## RhoGAPp190, Rho GTPase-activating protein 190, Drosophila melanogaster

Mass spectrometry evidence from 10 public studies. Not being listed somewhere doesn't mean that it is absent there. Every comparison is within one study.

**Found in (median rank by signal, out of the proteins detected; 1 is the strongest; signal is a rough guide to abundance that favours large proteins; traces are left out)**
  S2R+ cells: rank 1200 of 4200 (1 study)
  head: rank 1700 of 5300 (3 studies, 1200 to 2100)
  embryo: rank 1100 of 1600 (1 study)
  preblastoderm embryo extract: rank 1600 of 2500 (1 study)
  larva: rank 2400 of 5000 (1 study)
  prepupa: rank 2800 of 6900 (1 study)

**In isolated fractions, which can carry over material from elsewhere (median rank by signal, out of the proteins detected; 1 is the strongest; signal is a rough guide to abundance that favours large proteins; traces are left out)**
  S2 cells, lipid droplets: rank 900 of 4100 (1 study)

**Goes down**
  heterozygous dilp1 mutation vs mtDNA mutator alone [whole third instar Drosophila melanogaster larvae]: 1.6-fold (n=4)

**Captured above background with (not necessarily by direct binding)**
  Cmb:GFP with GFP nanobody-TurboID vs flies without Cmb:GFP [streptavidin pull-downs from testes lysates of Drosophila expressing GFP nanobody-TurboID]: 3-fold (n=3)